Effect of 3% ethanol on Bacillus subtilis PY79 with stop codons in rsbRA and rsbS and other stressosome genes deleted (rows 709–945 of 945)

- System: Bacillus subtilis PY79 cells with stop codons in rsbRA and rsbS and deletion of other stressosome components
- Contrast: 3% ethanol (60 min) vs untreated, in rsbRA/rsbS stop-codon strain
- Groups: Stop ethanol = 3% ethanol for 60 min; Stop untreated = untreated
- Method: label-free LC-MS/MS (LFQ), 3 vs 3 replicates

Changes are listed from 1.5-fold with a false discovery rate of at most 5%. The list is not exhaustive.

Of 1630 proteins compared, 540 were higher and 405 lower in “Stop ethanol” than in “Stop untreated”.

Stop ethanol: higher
pgcA (Phosphoglucomutase): 2.2x, 3/3 agree; yabR (Uncharacterized protein YabR): 2.2x, 3/3 agree; yezG (Immunity protein YezG): 2.2x, 3/3 agree; pgi (Glucose-6-phosphate isomerase): 2.2x, 3/3 agree; yqhS (3-dehydroquinate dehydratase): 2.2x, 3/3 agree; yslB (Uncharacterized protein YslB): 2.2x, 3/3 agree; csrA (Translational regulator CsrA): 2.2x, 3/3 agree; nudF (ADP-ribose pyrophosphatase): 2.2x, 3/3 agree; yxeI (Penicillin V acylase): 2.2x, 3/3 agree; sufA (Uncharacterized protein SufA): 2.1x, 3/3 agree; rsgI (Anti-sigma-I factor RsgI): 2.1x, 3/3 agree; drm (Phosphopentomutase): 2.1x, 3/3 agree; yobK (Immunity protein YobK): 2.1x, 3/3 agree; ptsA (Phosphotransferase enzyme IIA component PtsA): 2.1x, 3/3 agree; yvfG (Uncharacterized protein YvfG): 2.1x, 3/3 agree; perR (Peroxide operon regulator): 2.1x, 3/3 agree.
albA (Antilisterial bacteriocin subtilosin biosynthesis protein AlbA): 2.1x, 3/3 agree; yknZ (Uncharacterized ABC transporter permease YknZ): 2.1x, 3/3 agree; rpsR (Small ribosomal subunit protein bS18): 2.1x, 3/3 agree; xre (HTH-type transcriptional regulator Xre): 2.1x, 3/3 agree; rbfA (Ribosome-binding factor A): 2.1x, 3/3 agree; lon1 (Lon protease 1): 2.1x, 3/3 agree; ymaD (Uncharacterized protein YmaD): 2.1x, 3/3 agree; lutA (Lactate utilization protein A): 2.1x, 3/3 agree; yutD (Putative antitoxin YutD): 2x, 3/3 agree; rpsT (Small ribosomal subunit protein bS20): 2x, 3/3 agree; tal (Transaldolase): 2x, 3/3 agree; kapB (Kinase-associated lipoprotein B): 2x, 3/3 agree; clpE (ATP-dependent Clp protease ATP-binding subunit ClpE): 2x, 3/3 agree; gcvH (Glycine cleavage system H protein): 2x, 3/3 agree; ywtE (5-amino-6-(5-phospho-D-ribitylamino)uracil phosphatase YwtE): 2x, 3/3 agree; csoR (Copper-sensing transcriptional repressor CsoR): 2x, 3/3 agree.
mapB (Methionine aminopeptidase 2): 2x, 3/3 agree; dltC (D-alanyl carrier protein): 2x, 3/3 agree; rplW (Large ribosomal subunit protein uL23): 2x, 3/3 agree; ykpB (Uncharacterized oxidoreductase YkpB): 2x, 3/3 agree; rnr (Ribonuclease R): 2x, 3/3 agree; gcvPB (Probable glycine dehydrogenase (decarboxylating) subunit 2): 2x, 3/3 agree; nrdR (Transcriptional repressor NrdR): 2x, 3/3 agree; fra (Intracellular iron chaperone frataxin): 2x, 3/3 agree; yutE (Putative RNase YutE): 2x, 3/3 agree; aroD (3-dehydroquinate dehydratase): 2x, 3/3 agree; yugP (Putative membrane protease YugP): 2x, 3/3 agree; sufC (Vegetative protein 296): 2x, 3/3 agree; ydjM (Uncharacterized protein YdjM): 2x, 3/3 agree; rpoZ (DNA-directed RNA polymerase subunit omega): 2x, 3/3 agree; lutB (Lactate utilization protein B): 2x, 3/3 agree; ytcJ (Putative amidohydrolase YtcJ): 2x, 3/3 agree.
spo0A (Stage 0 sporulation protein A): 2x, 3/3 agree; thiE (Thiamine-phosphate synthase): 2x, 3/3 agree; moaE (Molybdopterin synthase catalytic subunit): 2x, 3/3 agree; cobB (NAD-dependent protein deacetylase): 2x, 3/3 agree; panD (Aspartate 1-decarboxylase): 1.9x, 3/3 agree; lplJ (Lipoate-protein ligase LplJ): 1.9x, 3/3 agree; yqgV (UPF0045 protein YqgV): 1.9x, 3/3 agree; moeA (Molybdopterin molybdenumtransferase): 1.9x, 3/3 agree; ylxR (Uncharacterized protein YlxR): 1.9x, 3/3 agree; rpmC (Large ribosomal subunit protein uL29): 1.9x, 3/3 agree; rapG (Regulatory protein RapG): 1.9x, 3/3 agree; yktB (UPF0637 protein YktB): 1.9x, 3/3 agree; yjbM (GTP pyrophosphokinase YjbM): 1.9x, 3/3 agree; ogt (Methylated-DNA--protein-cysteine methyltransferase, constitutive): 1.9x, 3/3 agree; ylaN (UPF0358 protein YlaN): 1.9x, 3/3 agree; spx (Global transcriptional regulator Spx): 1.9x, 3/3 agree.
yrkL (Uncharacterized NAD(P)H oxidoreductase YrkL): 1.9x, 3/3 agree; nin (DNA-entry nuclease inhibitor): 1.9x, 3/3 agree; yceG (Uncharacterized protein YceG): 1.9x, 3/3 agree; cysL (HTH-type transcriptional regulator CysL): 1.9x, 2/2 agree; ygxA (Uncharacterized protein YgxA): 1.8x, 3/3 agree; lytD (Beta-N-acetylglucosaminidase): 1.8x, 3/3 agree; tilS (tRNA(Ile)-lysidine synthase): 1.8x, 3/3 agree; xseB (Exodeoxyribonuclease 7 small subunit): 1.8x, 3/3 agree; sufB (Iron-sulfur cluster assembly protein SufB): 1.8x, 3/3 agree; pth (Peptidyl-tRNA hydrolase): 1.8x, 3/3 agree; yyaQ (Uncharacterized protein YyaQ): 1.8x, 2/2 agree; yqfB (Membrane protein YqfB): 1.8x, 3/3 agree; bfmBAB (2-oxoisovalerate dehydrogenase subunit beta): 1.8x, 3/3 agree; rpsS (Small ribosomal subunit protein uS19): 1.8x, 3/3 agree; lutC (Lactate utilization protein C): 1.8x, 3/3 agree; yceH (Uncharacterized protein YceH): 1.8x, 3/3 agree.
ywlG (UPF0340 protein YwlG): 1.8x, 3/3 agree; gndA (6-phosphogluconate dehydrogenase, NADP(+)-dependent, decarboxylating): 1.8x, 3/3 agree; iolU (scyllo-inositol 2-dehydrogenase (NADP(+)) IolU): 1.8x, 3/3 agree; sdhA (Succinate dehydrogenase flavoprotein subunit): 1.8x, 3/3 agree; ykqA (Putative gamma-glutamylcyclotransferase YkqA): 1.8x, 3/3 agree; rapC (Regulatory protein RapC): 1.8x, 3/3 agree; prsA (Foldase protein PrsA): 1.8x, 3/3 agree; opuCA (Glycine betaine/carnitine/choline transport ATP-binding protein OpuCA): 1.8x, 3/3 agree; rpsO (Small ribosomal subunit protein uS15): 1.8x, 3/3 agree; glxK (Glycerate kinase): 1.8x, 2/2 agree; sdhB (Succinate dehydrogenase iron-sulfur subunit): 1.8x, 3/3 agree; bfmBB (Lipoamide acyltransferase component of branched-chain alpha-keto acid dehydrogenase complex): 1.8x, 3/3 agree; ywsB (Cell wall-binding protein YwsB): 1.8x, 3/3 agree; ysdB (Sigma-w pathway protein YsdB): 1.8x, 3/3 agree; rpsP (Small ribosomal subunit protein bS16): 1.7x, 3/3 agree; yitI (Uncharacterized N-acetyltransferase YitI): 1.7x, 3/3 agree.
sufS (Cysteine desulfurase SufS): 1.7x, 3/3 agree; ymfI (Uncharacterized oxidoreductase YmfI): 1.7x, 3/3 agree; yvcJ (Nucleotide-binding protein YvcJ): 1.7x, 3/3 agree; rapJ (Response regulator aspartate phosphatase J): 1.7x, 3/3 agree; yxzC (Uncharacterized protein YxzC): 1.7x, 3/3 agree; ytoP (Putative aminopeptidase YtoP): 1.7x, 3/3 agree; yfhH (Uncharacterized protein YfhH): 1.7x, 3/3 agree; sufU (Zinc-dependent sulfurtransferase SufU): 1.7x, 3/3 agree; yabA (Replication initiation control protein YabA): 1.7x, 3/3 agree; yqiG (Probable NADH-dependent flavin oxidoreductase YqiG): 1.7x, 3/3 agree; rpmF (Large ribosomal subunit protein bL32): 1.7x, 3/3 agree; khpA (RNA-binding protein KhpA): 1.7x, 3/3 agree; sufD (Iron-sulfur cluster assembly protein SufD): 1.7x, 3/3 agree; rok (Repressor Rok): 1.7x, 3/3 agree; ywqF (UDP-glucose 6-dehydrogenase YwqF): 1.7x, 2/2 agree; brxA (Bacilliredoxin BrxA): 1.7x, 3/3 agree.
serC (Phosphoserine aminotransferase): 1.7x, 3/3 agree; thiM (Hydroxyethylthiazole kinase): 1.7x, 3/3 agree; wapA (tRNA nuclease WapA): 1.7x, 3/3 agree; moaB (Molybdenum cofactor biosynthesis protein B): 1.7x, 3/3 agree; uvrB (UvrABC system protein B): 1.7x, 3/3 agree; ald (Alanine dehydrogenase): 1.7x, 3/3 agree; dnaK (Chaperone protein DnaK): 1.7x, 3/3 agree; yqcF (Immunity protein YqcF): 1.7x, 3/3 agree; ydiF (Putative ATP-binding protein YdiF): 1.7x, 3/3 agree; fumC (Fumarate hydratase class II): 1.7x, 3/3 agree; addA (ATP-dependent helicase/nuclease subunit A): 1.7x, 3/3 agree; yerC (Uncharacterized protein YerC): 1.7x, 3/3 agree; purS (Phosphoribosylformylglycinamidine synthase subunit PurS): 1.7x, 3/3 agree; serA (D-3-phosphoglycerate dehydrogenase): 1.7x, 3/3 agree; azoR2 (FMN-dependent NADH:quinone oxidoreductase 2): 1.7x, 3/3 agree; cssR (Transcriptional regulatory protein CssR): 1.6x, 3/3 agree.
rpmE (Large ribosomal subunit protein bL31): 1.6x, 3/3 agree; ywbC (Uncharacterized protein YwbC): 1.6x, 3/3 agree; bfmBAA (2-oxoisovalerate dehydrogenase subunit alpha): 1.6x, 3/3 agree; nfrA2 (FMN reductase [NAD(P)H]): 1.6x, 3/3 agree; menC (o-succinylbenzoate synthase): 1.6x, 3/3 agree; comN (Post-transcriptional regulator ComN): 1.6x, 3/3 agree; yojK (Uncharacterized UDP-glucosyltransferase YojK): 1.6x, 3/3 agree; ysmA (Uncharacterized protein YsmA): 1.6x, 3/3 agree; glpX (Fructose-1,6-bisphosphatase class 2): 1.6x, 3/3 agree; ywlF (Putative sugar phosphate isomerase YwlF): 1.6x, 3/3 agree; floA (Flotillin-like protein FloA): 1.6x, 3/3 agree; yitS (DegV domain-containing protein YitS): 1.6x, 3/3 agree; yqeI (Probable RNA-binding protein YqeI): 1.6x, 3/3 agree; degS (Signal transduction histidine-protein kinase/phosphatase DegS): 1.6x, 3/3 agree; rplX (Large ribosomal subunit protein uL24): 1.6x, 3/3 agree; ygaF (Peroxiredoxin Bcp): 1.6x, 3/3 agree.
gatC (Glutamyl-tRNA(Gln) amidotransferase subunit C): 1.6x, 3/3 agree; yhdR (Putative aspartate aminotransferase YhdR): 1.6x, 3/3 agree; ytpQ (UPF0354 protein YtpQ): 1.6x, 3/3 agree; phoH (PhoH-like protein): 1.6x, 3/3 agree; fdhD (Sulfur carrier protein FdhD): 1.6x, 3/3 agree; czrA (HTH-type transcriptional repressor CzrA): 1.6x, 3/3 agree; ykzS (Uncharacterized protein YkzS): 1.6x, 3/3 agree; bdr (Bacilliredoxin reductase Bdr): 1.6x, 3/3 agree; aimA (Glutamate/serine transporter AimA): 1.6x, 3/3 agree; pncA (Uncharacterized isochorismatase family protein PncA): 1.6x, 3/3 agree; yybB (Probable metallo-hydrolase YybB): 1.6x, 3/3 agree; yetH (Uncharacterized protein YetH): 1.6x, 3/3 agree; punA (Purine nucleoside phosphorylase 1): 1.6x, 3/3 agree; clpY (ATP-dependent protease ATPase subunit ClpY): 1.5x, 3/3 agree; pgk (Phosphoglycerate kinase): 1.5x, 3/3 agree; ypjD (Uncharacterized protein YpjD): 1.5x, 3/3 agree.
yitK (Nucleotide-binding protein BSU11020): 1.5x, 3/3 agree; cysI (Sulfite reductase [NADPH] hemoprotein beta-component): 1.5x, 3/3 agree; ykoM (Uncharacterized HTH-type transcriptional regulator YkoM): 1.5x, 3/3 agree; cysK (Cysteine synthase): 1.5x, 3/3 agree; yhjH (Uncharacterized HTH-type transcriptional regulator YhjH): 1.5x, 3/3 agree; proA (Gamma-glutamyl phosphate reductase): 1.5x, 3/3 agree; nadR (Transcription repressor NadR): 1.5x, 3/3 agree; aroH (Chorismate mutase AroH): 1.5x, 3/3 agree; ywrO (General stress protein 14): 1.5x, 3/3 agree; divIVA (Septum site-determining protein DivIVA): 1.5x, 3/3 agree.

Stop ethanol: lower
mntC (Manganese transport system membrane protein MntC): 1.6x, 3/3 agree; fapR (Transcription factor FapR): 1.6x, 3/3 agree; lysA (Diaminopimelate decarboxylase): 1.6x, 3/3 agree; atpG (ATP synthase gamma chain): 1.6x, 3/3 agree; rplJ (Large ribosomal subunit protein uL10): 1.6x, 3/3 agree; yhbJ (Putative efflux system component YhbJ): 1.6x, 2/2 agree; infB (Translation initiation factor IF-2): 1.6x, 3/3 agree; rsfS (Ribosomal silencing factor RsfS): 1.6x, 3/3 agree; rpsG (Small ribosomal subunit protein uS7): 1.6x, 3/3 agree; licA (Lichenan-specific phosphotransferase enzyme IIA component): 1.6x, 2/2 agree; mhqR (HTH-type transcriptional regulator MhqR): 1.6x, 3/3 agree; ansA (L-asparaginase 1): 1.6x, 3/3 agree; pbpC (Penicillin-binding protein 3): 1.6x, 3/3 agree; pckA (Phosphoenolpyruvate carboxykinase (ATP)): 1.6x, 3/3 agree; yacD (Putative peptidyl-prolyl cis-trans isomerase YacD): 1.6x, 3/3 agree; yrvJ (Putative N-acetylmuramoyl-L-alanine amidase YrvJ): 1.6x, 3/3 agree; ymaB (Protein YmaB): 1.6x, 2/2 agree; ackA (Acetate kinase): 1.6x, 3/3 agree; ykuP (Probable flavodoxin 2): 1.6x, 3/3 agree; mtlR (Transcriptional regulator MtlR): 1.6x, 2/2 agree; rplC (Large ribosomal subunit protein uL3): 1.6x, 3/3 agree; yrrB (TPR repeat-containing protein YrrB): 1.6x, 3/3 agree; yodJ (Putative carboxypeptidase YodJ): 1.6x, 3/3 agree; rimP (Ribosome maturation factor RimP): 1.6x, 3/3 agree; hemW (Heme chaperone HemW): 1.6x, 3/3 agree; yfmL (Probable ATP-dependent RNA helicase YfmL): 1.6x, 3/3 agree; fhuD (Iron(3+)-hydroxamate-binding protein FhuD): 1.6x, 3/3 agree; pbuG (Guanine/hypoxanthine permease PbuG): 1.6x, 2/2 agree.
apt (Adenine phosphoribosyltransferase): 1.6x, 3/3 agree; rplE (Large ribosomal subunit protein uL5): 1.6x, 3/3 agree; yxiG (Uncharacterized protein YxiG): 1.6x, 3/3 agree; glmU (Bifunctional protein GlmU): 1.6x, 3/3 agree; ptsI (Phosphoenolpyruvate-protein phosphotransferase): 1.6x, 3/3 agree; rimM (Ribosome maturation factor RimM): 1.6x, 3/3 agree; purA (Adenylosuccinate synthetase): 1.5x, 3/3 agree; spo0B (Sporulation initiation phosphotransferase B): 1.5x, 3/3 agree; yrbE (Uncharacterized oxidoreductase YrbE): 1.5x, 3/3 agree; gntZ (6-phosphogluconate dehydrogenase, NAD(+)-dependent, decarboxylating): 1.5x, 3/3 agree; mscL (Large-conductance mechanosensitive channel): 1.5x, 3/3 agree; adeC (Adenine deaminase): 1.5x, 3/3 agree; ytzG (Uncharacterized RNA pseudouridine synthase YtzG): 1.5x, 3/3 agree; dltB (Teichoic acid D-alanyltransferase): 1.5x, 3/3 agree; ftsH (ATP-dependent zinc metalloprotease FtsH): 1.5x, 3/3 agree; yfjC (Uncharacterized protein YfjC): 1.5x, 3/3 agree; yybJ (Uncharacterized ABC transporter ATP-binding protein YybJ): 1.5x, 3/3 agree; iolC (5-dehydro-2-deoxygluconokinase): 1.5x, 3/3 agree; dagK (Diacylglycerol kinase): 1.5x, 3/3 agree; tcyC (L-cystine import ATP-binding protein TcyC): 1.5x, 3/3 agree; ymdB (2',3'-cyclic-nucleotide 2'-phosphodiesterase): 1.5x, 3/3 agree; atpD (ATP synthase subunit beta): 1.5x, 3/3 agree; queA (S-adenosylmethionine:tRNA ribosyltransferase-isomerase): 1.5x, 3/3 agree; trmFO (Methylenetetrahydrofolate--tRNA-(uracil-5-)-methyltransferase TrmFO): 1.5x, 3/3 agree; yfmM (Uncharacterized ABC transporter ATP-binding protein YfmM): 1.5x, 3/3 agree; rluB (Ribosomal large subunit pseudouridine synthase B): 1.5x, 3/3 agree; trpS (Tryptophan--tRNA ligase): 1.5x, 3/3 agree; flhP (Flagellar hook-basal body complex protein FlhP): 1.5x, 3/3 agree.
iolH (Protein IolH): 1.5x, 3/3 agree; yerH (Uncharacterized lipoprotein YerH): 1.5x, 3/3 agree; yfkO (Putative NAD(P)H nitroreductase YfkO): 1.5x, 3/3 agree; atpA (ATP synthase subunit alpha): 1.5x, 3/3 agree; murC (UDP-N-acetylmuramate--L-alanine ligase): 1.5x, 3/3 agree; prs (Ribose-phosphate pyrophosphokinase): 1.5x, 3/3 agree; queE (7-carboxy-7-deazaguanine synthase): 1.5x, 3/3 agree; purL (Phosphoribosylformylglycinamidine synthase subunit PurL): 1.5x, 2/2 agree; lepA (Elongation factor 4): 1.5x, 3/3 agree; ccpA (Catabolite control protein A): 1.5x, 3/3 agree; ywnG (Uncharacterized protein YwnG): 1.5x, 3/3 agree.